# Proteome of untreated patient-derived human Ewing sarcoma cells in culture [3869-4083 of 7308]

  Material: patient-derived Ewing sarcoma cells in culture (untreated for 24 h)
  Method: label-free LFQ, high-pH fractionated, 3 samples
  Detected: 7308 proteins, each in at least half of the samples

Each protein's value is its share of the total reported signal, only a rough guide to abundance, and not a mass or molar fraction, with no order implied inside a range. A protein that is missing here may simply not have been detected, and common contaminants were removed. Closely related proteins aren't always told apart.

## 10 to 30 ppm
  ABCA5
  ABHD16A
  ACSF3
  ADISSP
  AGPAT1
  AGPAT5
  ALDH3A2
  ALG1
  ALG2
  ANAPC5
  ANO6
  ARB2A
  ARG2
  ARMC8
  ATM
  ATP6V0D2
  B3GAT3
  B4GALT5
  BDH2
  BNIP2
  C17orf75
  C1QL2
  CA8
  CCNA2
  CD46
  CDC37L1
  CDC42EP4
  CDK12
  CDK2AP1
  CENPH
  CEP350
  CHCHD4
  CHCHD5
  CHCHD6
  CHPF
  CHUK
  CISD1
  CNOT7
  COMMD3-BMI1
  CPAP
  CTU2
  DCAF11
  DHODH
  DHX33
  DNAJA3
  DNAJC1
  DNAJC19
  DNAJC2
  DPH2
  DTNBP1
  EDEM3
  EED
  EHMT1
  EMC10
  EPHB4
  ESF1
  ETNK1
  EXOSC1
  EXOSC3
  EXT2
  FAM118B
  FBXO9
  FOXJ3
  FTL
  FUNDC2
  GATD1
  GTF2E1
  GTF3C3
  HABP4
  HDAC4
  HELZ
  HIKESHI
  HIRIP3
  HMCES
  HMMR
  HSDL1
  IFT27
  IFT81
  IGF1R
  INSR
  INTS6
  ISY1
  ITGA4
  ITGA7
  ITSN2
  KIFC3
  KNL1
  KRR1
  LLGL1
  LSM7
  MAP2K6
  MAU2
  MAZ
  MBD3
  MCAT
  MCFD2
  MDFIC
  MED15
  MED16
  MFN1
  MGA
  MKLN1
  MLH1
  MON1B
  MPDZ
  MRPL20
  MTIF2
  NARS2
  NAV1
  NDC1
  NDUFB5
  NDUFB8
  NEK7
  NEU4
  NHERF2
  NMNAT1
  NOL7
  NOP9
  NR3C1
  NSMCE1
  NUMB
  OGFOD1
  OSTF1
  OTUD4
  OTULIN
  PACC1
  PAN2
  PARP14
  PCCA
  PCDHGC3
  PDE12
  PFDN4
  PHC2
  PHF2
  PIK3CG
  PIKFYVE
  PLS1
  POFUT2
  POLR2I
  PPP1R14B
  PPP1R1A
  PUM2
  RABEPK
  RAMAC
  RBM17
  RBM26
  RBSN
  RCL1
  RENBP
  REPS1
  RHBDD2
  RIOK3
  RMND5A
  RNF123
  RPL7L1
  RPP25
  RRP8
  RRP9
  RXRB
  SAMD1
  SCAMP4
  SCFD2
  SEC14L1
  SELENOF
  SELENOH
  SEMA3A
  SETDB1
  SIRT1
  SLC25A12
  SLU7
  SNAPIN
  SPATS2L
  SPOUT1
  SPRYD4
  STK24
  STK39
  STON1
  STRIP1
  STX8
  SYNJ1
  TCEAL3/TCEAL6/TCEAL5
  TCF25
  TERF2IP
  TFAM
  TGFB1
  TIMMDC1
  TMEM165
  TMEM192
  TMEM9
  TNFAIP8
  TOR1A
  TP53RK
  TRAPPC13
  TRIM2
  TRIM26
  TRIM65
  TRIP4
  TSPAN11
  TSSC4
  TTC27
  TXNRD2
  UBR2
  UNC119B
  UQCC1
  VPS13D
  WDR13
  WDR41
  WDR54
  XKR4
  XPR1
  ZDHHC3
  ZMYM1
  ZMYM3
  ZNF622
  ZNF687